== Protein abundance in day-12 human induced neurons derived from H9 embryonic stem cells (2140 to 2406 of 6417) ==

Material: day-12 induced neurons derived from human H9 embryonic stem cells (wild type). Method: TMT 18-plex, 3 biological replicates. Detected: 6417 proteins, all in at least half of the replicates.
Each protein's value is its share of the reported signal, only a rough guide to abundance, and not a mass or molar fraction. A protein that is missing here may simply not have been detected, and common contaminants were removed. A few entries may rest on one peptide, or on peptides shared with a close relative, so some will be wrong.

• BAX (Apoptosis regulator BAX) [0.013%]
• NACAD (NAC-alpha domain-containing protein 1) [0.013%]
• KMT2A (Histone-lysine N-methyltransferase 2A) [0.013%]
• ARL1 (ADP-ribosylation factor-like protein 1) [0.013%]
• CDK2AP1 (Cyclin-dependent kinase 2-associated protein 1) [0.013%]
• CUL4A (Cullin-4A) [0.013%]
• CELF1 (E9PSH0_HUMAN CUGBP Elav-like family member 1) [0.013%]
• SRRT (Serrate RNA effector molecule homolog) [0.013%]
• DHX37 (Probable ATP-dependent RNA helicase DHX37) [0.013%]
• KRAS (GTPase KRas) [0.013%]
• STMN4 (Stathmin-4) [0.013%]
• PDCD4 (Programmed cell death protein 4) [0.013%]
• AGPAT4 (1-acyl-sn-glycerol-3-phosphate acyltransferase delta) [0.013%]
• HNRNPF (Heterogeneous nuclear ribonucleoprotein F) [0.013%]
• MPRIP (Myosin phosphatase Rho-interacting protein) [0.013%]
• SUGP1 (SURP and G-patch domain-containing protein 1) [0.013%]
• NDUFV2 (NADH dehydrogenase [ubiquinone] flavoprotein 2, mitochondrial) [0.013%]
• DERA (Deoxyribose-phosphate aldolase) [0.013%]
• TBL3 (Transducin beta-like protein 3) [0.013%]
• ITM2B (Integral membrane protein 2B) [0.013%]
• VAMP7 (Vesicle-associated membrane protein 7) [0.013%]
• ZEB1 (Zinc finger E-box-binding homeobox 1) [0.013%]
• AIMP2 (Aminoacyl tRNA synthase complex-interacting multifunctional protein 2) [0.013%]
• ERCC6L (DNA excision repair protein ERCC-6-like) [0.013%]
• PPID (Peptidyl-prolyl cis-trans isomerase D) [0.013%]
• SCYL1 (N-terminal kinase-like protein) [0.013%]
• RNGTT (mRNA-capping enzyme) [0.013%]
• CYCS (Cytochrome c) [0.013%]
• DHX36 (ATP-dependent DNA/RNA helicase DHX36) [0.013%]
• CBX8 (Chromobox protein homolog 8) [0.013%]
• RFTN1 (Raftlin) [0.013%]
• ARF4 (ADP-ribosylation factor 4) [0.013%]
• SEC61A1 (Protein transport protein Sec61 subunit alpha isoform 1) [0.013%]
• UFM1 (Ubiquitin-fold modifier 1) [0.013%]
• PKN1 (Serine/threonine-protein kinase N1) [0.013%]
• PRXL2A (Peroxiredoxin-like 2A) [0.013%]
• SRBD1 (S1 RNA-binding domain-containing protein 1) [0.013%]
• ATL2 (Atlastin-2) [0.013%]
• HSDL2 (Hydroxysteroid dehydrogenase-like protein 2) [0.013%]
• DLG4 (Disks large homolog 4) [0.013%]
• BAG6 (Large proline-rich protein BAG6) [0.013%]
• BTAF1 (TATA-binding protein-associated factor 172) [0.013%]
• DLG5 (Disks large homolog 5) [0.013%]
• SRCIN1 (SRC kinase signaling inhibitor 1) [0.013%]
• RMDN3 (Regulator of microtubule dynamics protein 3) [0.013%]
• DNAJC7 (DnaJ homolog subfamily C member 7) [0.013%]
• PBDC1 (Protein PBDC1) [0.013%]
• SMG9 (Nonsense-mediated mRNA decay factor SMG9) [0.013%]
• STRN4 (Striatin-4) [0.013%]
• SLC39A10 (Zinc transporter ZIP10) [0.013%]
• PDZD11 (PDZ domain-containing protein 11) [0.013%]
• ISOC1 (Isochorismatase domain-containing protein 1) [0.013%]
• XPO7 (Exportin-7) [0.013%]
• SEC11A (Signal peptidase complex catalytic subunit SEC11A) [0.013%]
• KNOP1 (Lysine-rich nucleolar protein 1) [0.013%]
• ALS2 (Alsin) [0.013%]
• EXD2 (Exonuclease 3'-5' domain-containing protein 2) [0.013%]
• PAK1 (Serine/threonine-protein kinase PAK 1) [0.013%]
• CLMN (Calmin) [0.013%]
• FDXR (NADPH:adrenodoxin oxidoreductase, mitochondrial) [0.012%]
• STX1B (Syntaxin-1B) [0.012%]
• ZNF423 (Zinc finger protein 423) [0.012%]
• NUCB1 (Nucleobindin-1) [0.012%]
• VWA5A (von Willebrand factor A domain-containing protein 5A) [0.012%]
• BAIAP2 (BAR/IMD domain-containing adapter protein 2) [0.012%]
• RRS1 (Ribosome biogenesis regulatory protein homolog) [0.012%]
• SAMM50 (Sorting and assembly machinery component 50 homolog) [0.012%]
• RAB34 (Ras-related protein Rab-34) [0.012%]
• THOC6 (THO complex subunit 6) [0.012%]
• DCLK2 (Serine/threonine-protein kinase DCLK2) [0.012%]
• SMC6 (Structural maintenance of chromosomes protein 6) [0.012%]
• PPM1A (Protein phosphatase 1A) [0.012%]
• COMMD1 (COMM domain-containing protein 1) [0.012%]
• DIP2B (Disco-interacting protein 2 homolog B) [0.012%]
• TCAF1 (TRPM8 channel-associated factor 1) [0.012%]
• CBLB (E3 ubiquitin-protein ligase CBL-B) [0.012%]
• ST18 (Suppression of tumorigenicity 18 protein) [0.012%]
• DENND10 (DENN domain-containing protein 10) [0.012%]
• UBA5 (Ubiquitin-like modifier-activating enzyme 5) [0.012%]
• NIT2 (Omega-amidase NIT2) [0.012%]
• EML1 (Echinoderm microtubule-associated protein-like 1) [0.012%]
• NDUFA10 (NADH dehydrogenase [ubiquinone] 1 alpha subcomplex subunit 10, mitochondrial) [0.012%]
• IKBKB (Inhibitor of nuclear factor kappa-B kinase subunit beta) [0.012%]
• ABCF1 (ATP-binding cassette sub-family F member 1) [0.012%]
• ERP29 (Endoplasmic reticulum resident protein 29) [0.012%]
• ZW10 (Centromere/kinetochore protein zw10 homolog) [0.012%]
• TARS3 (Threonine--tRNA ligase 2, cytoplasmic) [0.012%]
• MED14 (Mediator of RNA polymerase II transcription subunit 14) [0.012%]
• EVI5L (EVI5-like protein) [0.012%]
• SRPK2 (SRSF protein kinase 2) [0.012%]
• CAB39 (Calcium-binding protein 39) [0.012%]
• PSMB5 (Proteasome subunit beta type-5) [0.012%]
• NCOA5 (Nuclear receptor coactivator 5) [0.012%]
• TERF2 (Telomeric repeat-binding factor 2) [0.012%]
• ARHGEF12 (Rho guanine nucleotide exchange factor 12) [0.012%]
• CSNK2B (Casein kinase II subunit beta) [0.012%]
• NID1 (Nidogen-1) [0.012%]
• TUT7 (Terminal uridylyltransferase 7) [0.012%]
• MAPK8 (Mitogen-activated protein kinase 8) [0.012%]
• NDUFS3 (NADH dehydrogenase [ubiquinone] iron-sulfur protein 3, mitochondrial) [0.012%]
• CRK (Adapter molecule crk) [0.012%]
• PHLDB1 (Pleckstrin homology-like domain family B member 1) [0.012%]
• POLR3C (DNA-directed RNA polymerase III subunit RPC3) [0.012%]
• STAM (Signal transducing adapter molecule 1) [0.012%]
• UMPS (Uridine 5'-monophosphate synthase) [0.012%]
• CCDC22 (Coiled-coil domain-containing protein 22) [0.012%]
• RPS21 (Small ribosomal subunit protein eS21) [0.012%]
• HIKESHI (Protein Hikeshi) [0.012%]
• POGLUT1 (Protein O-glucosyltransferase 1) [0.012%]
• PCBP4 (Poly(rC)-binding protein 4) [0.012%]
• HNRNPH2 (Heterogeneous nuclear ribonucleoprotein H2) [0.012%]
• GOLM2 (Protein GOLM2) [0.012%]
• ARHGAP28 (Rho GTPase-activating protein 28) [0.012%]
• FRMD4A (FERM domain-containing protein 4A) [0.012%]
• ITGB1 (Integrin beta-1) [0.012%]
• DPH5 (Diphthine methyl ester synthase) [0.012%]
• GNA11 (Guanine nucleotide-binding protein subunit alpha-11) [0.012%]
• STK10 (Serine/threonine-protein kinase 10) [0.012%]
• RHOT1 (Mitochondrial Rho GTPase 1) [0.012%]
• MAPT (Microtubule-associated protein tau) [0.012%]
• NUP188 (Nucleoporin NUP188) [0.012%]
• SMAD4 (Mothers against decapentaplegic homolog 4) [0.012%]
• AMPD2 (AMP deaminase 2) [0.012%]
• BCKDHA (2-oxoisovalerate dehydrogenase subunit alpha, mitochondrial) [0.012%]
• ASS1 (Argininosuccinate synthase) [0.012%]
• GOLGA2 (Golgin subfamily A member 2) [0.012%]
• EXOC6B (Exocyst complex component 6B) [0.012%]
• UBXN7 (UBX domain-containing protein 7) [0.012%]
• FRG1 (Protein FRG1) [0.012%]
• GET3 (ATPase GET3) [0.012%]
• C12orf57 (Protein C10) [0.012%]
• SETD7 (Histone-lysine N-methyltransferase SETD7) [0.012%]
• SNX27 (Sorting nexin-27) [0.012%]
• PDXDC1 (Pyridoxal-dependent decarboxylase domain-containing protein 1) [0.012%]
• MTCH2 (Mitochondrial carrier homolog 2) [0.012%]
• KIFBP (KIF-binding protein) [0.012%]
• NVL (Nuclear valosin-containing protein-like) [0.012%]
• TELO2 (Telomere length regulation protein TEL2 homolog) [0.012%]
• PCYT2 (Ethanolamine-phosphate cytidylyltransferase) [0.012%]
• HEMK2 (Methyltransferase HEMK2) [0.012%]
• ING5 (Inhibitor of growth protein 5) [0.012%]
• SDHB (Succinate dehydrogenase [ubiquinone] iron-sulfur subunit, mitochondrial) [0.012%]
• RPL23 (Large ribosomal subunit protein uL14) [0.012%]
• RAC1 (Ras-related C3 botulinum toxin substrate 1) [0.012%]
• HINT1 (Adenosine 5'-monophosphoramidase HINT1) [0.012%]
• RPS26 (Small ribosomal subunit protein eS26) [0.012%]
• NTPCR (Cancer-related nucleoside-triphosphatase) [0.012%]
• CNRIP1 (CB1 cannabinoid receptor-interacting protein 1) [0.012%]
• RBM25 (RNA-binding protein 25) [0.012%]
• BOP1 (Ribosome biogenesis protein BOP1) [0.012%]
• SERPINB1 (Leukocyte elastase inhibitor) [0.012%]
• PRPS1 (Ribose-phosphate pyrophosphokinase 1) [0.012%]
• POLR2B (DNA-directed RNA polymerase II subunit RPB2) [0.012%]
• PBK (Lymphokine-activated killer T-cell-originated protein kinase) [0.012%]
• LAS1L (Ribosomal biogenesis protein LAS1L) [0.012%]
• SRPRB (Signal recognition particle receptor subunit beta) [0.012%]
• USP4 (Ubiquitin carboxyl-terminal hydrolase 4) [0.012%]
• GSS (Glutathione synthetase) [0.012%]
• ABR (Active breakpoint cluster region-related protein) [0.012%]
• PPP4R3A (Serine/threonine-protein phosphatase 4 regulatory subunit 3A) [0.012%]
• MRPL15 (Large ribosomal subunit protein uL15m) [0.012%]
• DHRS4 (Dehydrogenase/reductase SDR family member 4) [0.012%]
• ARHGEF2 (Rho guanine nucleotide exchange factor 2) [0.012%]
• EIF3K (Eukaryotic translation initiation factor 3 subunit K) [0.012%]
• EDEM3 (ER degradation-enhancing alpha-mannosidase-like protein 3) [0.012%]
• PPP1CA (Serine/threonine-protein phosphatase PP1-alpha catalytic subunit) [0.012%]
• PDCD10 (Programmed cell death protein 10) [0.012%]
• HERC2 (E3 ubiquitin-protein ligase HERC2) [0.012%]
• MTMR2 (Phosphatidylinositol-3,5-bisphosphate 3-phosphatase MTMR2) [0.012%]
• TARDBP (TAR DNA-binding protein 43) [0.012%]
• DFFA (DNA fragmentation factor subunit alpha) [0.012%]
• DCHS1 (Protocadherin-16) [0.012%]
• BAZ1A (Bromodomain adjacent to zinc finger domain protein 1A) [0.012%]
• PCCB (Propionyl-CoA carboxylase beta chain, mitochondrial) [0.012%]
• EHBP1 (EH domain-binding protein 1) [0.012%]
• CAPZA2 (F-actin-capping protein subunit alpha-2) [0.012%]
• KPNA1 (Importin subunit alpha-5) [0.012%]
• RCOR2 (REST corepressor 2) [0.012%]
• FKBP7 (Peptidyl-prolyl cis-trans isomerase FKBP7) [0.012%]
• TMEM214 (Transmembrane protein 214) [0.012%]
• PRPSAP2 (Phosphoribosyl pyrophosphate synthase-associated protein 2) [0.012%]
• DCAF1 (DDB1- and CUL4-associated factor 1) [0.012%]
• HMGA1 (High mobility group protein HMG-I/HMG-Y) [0.012%]
• NCLN (BOS complex subunit NCLN) [0.012%]
• CWF19L1 (CWF19-like protein 1) [0.012%]
• STK39 (STE20/SPS1-related proline-alanine-rich protein kinase) [0.012%]
• ARF6 (ADP-ribosylation factor 6) [0.012%]
• KNTC1 (Kinetochore-associated protein 1) [0.012%]
• RAB4A (Ras-related protein Rab-4A) [0.012%]
• PRPSAP1 (Phosphoribosyl pyrophosphate synthase-associated protein 1) [0.012%]
• MRPS7 (Small ribosomal subunit protein uS7m) [0.012%]
• WASF1 (Actin-binding protein WASF1) [0.012%]
• SREK1 (Splicing regulatory glutamine/lysine-rich protein 1) [0.012%]
• DHCR24 (Delta(24)-sterol reductase) [0.012%]
• XPC (DNA repair protein complementing XP-C cells) [0.012%]
• CTTNBP2 (Cortactin-binding protein 2) [0.012%]
• NOSIP (Nitric oxide synthase-interacting protein) [0.012%]
• CBR1 (Carbonyl reductase [NADPH] 1) [0.012%]
• ARHGAP12 (Rho GTPase-activating protein 12) [0.012%]
• FSD1 (Fibronectin type III and SPRY domain-containing protein 1) [0.012%]
• INTS8 (Integrator complex subunit 8) [0.012%]
• LANCL1 (Glutathione S-transferase LANCL1) [0.012%]
• SYT7 (Synaptotagmin-7) [0.012%]
• CIP2A (Protein CIP2A) [0.012%]
• PNP (Purine nucleoside phosphorylase) [0.012%]
• DNAJC10 (DnaJ homolog subfamily C member 10) [0.012%]
• AMPH (Amphiphysin) [0.012%]
• PDK3 ([Pyruvate dehydrogenase (acetyl-transferring)] kinase isozyme 3, mitochondrial) [0.012%]
• DIABLO (Diablo IAP-binding mitochondrial protein) [0.012%]
• OR1M1 (Olfactory receptor 1M1) [0.012%]
• CTNNBL1 (Beta-catenin-like protein 1) [0.012%]
• MT-ND5 (NADH-ubiquinone oxidoreductase chain 5) [0.012%]
• SRSF6 (Serine/arginine-rich splicing factor 6) [0.012%]
• WASF2 (Actin-binding protein WASF2) [0.012%]
• GGCT (Gamma-glutamylcyclotransferase) [0.012%]
• MAPRE3 (Microtubule-associated protein RP/EB family member 3) [0.012%]
• ISCU (Iron-sulfur cluster assembly enzyme ISCU) [0.012%]
• SSR1 (Translocon-associated protein subunit alpha) [0.012%]
• NDUFS5 (NADH dehydrogenase [ubiquinone] iron-sulfur protein 5) [0.012%]
• PPIF (Peptidyl-prolyl cis-trans isomerase F, mitochondrial) [0.012%]
• MGST3 (Glutathione S-transferase 3, mitochondrial) [0.012%]
• SH3GLB1 (Endophilin-B1) [0.011%]
• DHX29 (ATP-dependent RNA helicase DHX29) [0.011%]
• CBX3 (Chromobox protein homolog 3) [0.011%]
• RAB4B (Ras-related protein Rab-4B) [0.011%]
• EIF3D (Eukaryotic translation initiation factor 3 subunit D) [0.011%]
• POMT1 (Protein O-mannosyl-transferase 1) [0.011%]
• ARID4B (AT-rich interactive domain-containing protein 4B) [0.011%]
• MRPL45 (Large ribosomal subunit protein mL45) [0.011%]
• CRYZL1 (Quinone oxidoreductase-like protein 1) [0.011%]
• RALB (Ras-related protein Ral-B) [0.011%]
• TRIM36 (E3 ubiquitin-protein ligase TRIM36) [0.011%]
• RAB23 (Ras-related protein Rab-23) [0.011%]
• TFG (Protein TFG) [0.011%]
• AHCYL2 (Adenosylhomocysteinase 3) [0.011%]
• CADM3 (Cell adhesion molecule 3) [0.011%]
• LMAN1 (Protein ERGIC-53) [0.011%]
• LRSAM1 (E3 ubiquitin-protein ligase LRSAM1) [0.011%]
• USP11 (Ubiquitin carboxyl-terminal hydrolase 11) [0.011%]
• HPF1 (Histone PARylation factor 1) [0.011%]
• EMC10 (ER membrane protein complex subunit 10) [0.011%]
• SENP3 (Sentrin-specific protease 3) [0.011%]
• IQGAP2 (Ras GTPase-activating-like protein IQGAP2) [0.011%]
• CCDC92 (Coiled-coil domain-containing protein 92) [0.011%]
• CPSF6 (Cleavage and polyadenylation specificity factor subunit 6) [0.011%]
• NDRG1 (Protein NDRG1) [0.011%]
• PLRG1 (Pleiotropic regulator 1) [0.011%]
• WDR3 (WD repeat-containing protein 3) [0.011%]
• GATAD2A (Transcriptional repressor p66-alpha) [0.011%]
• CBFA2T3 (Protein CBFA2T3) [0.011%]
• ATXN2 (Ataxin-2) [0.011%]
• PPFIA3 (Liprin-alpha-3) [0.011%]
• KAT8 (Histone acetyltransferase KAT8) [0.011%]
• EBNA1BP2 (Probable rRNA-processing protein EBP2) [0.011%]
• PDCD5 (Programmed cell death protein 5) [0.011%]
• NDUFA12 (NADH dehydrogenase [ubiquinone] 1 alpha subcomplex subunit 12) [0.011%]
• CNOT2 (CCR4-NOT transcription complex subunit 2) [0.011%]
• SNX30 (Sorting nexin-30) [0.011%]
• SS18 (Protein SSXT) [0.011%]
• RNF20 (E3 ubiquitin-protein ligase BRE1A) [0.011%]
• CYRIB (CYFIP-related Rac1 interactor B) [0.011%]
• ZBTB33 (Transcriptional regulator Kaiso) [0.011%]
• PCDHGB6 (Protocadherin gamma-B6) [0.011%]
• TAF1 (Transcription initiation factor TFIID subunit 1) [0.011%]
• RIN2 (Ras and Rab interactor 2) [0.011%]
• CYB5B (Cytochrome b5 type B) [0.011%]
• ZNG1A (Zinc-regulated GTPase metalloprotein activator 1A) [0.011%]